Cavia porcellus FLOT1 – PHB domain-containing protein [A0A286XE27]

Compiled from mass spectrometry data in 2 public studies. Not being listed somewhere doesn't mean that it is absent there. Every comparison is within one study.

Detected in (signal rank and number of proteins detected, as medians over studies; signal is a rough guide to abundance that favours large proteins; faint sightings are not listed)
- choroid: no. 750 of 6700 (1 study)
- sclera: no. 1000 of 6100 (1 study)
- cochlea: no. 870 of 1300 (1 study)
- retina: no. 2400 of 6600 (1 study)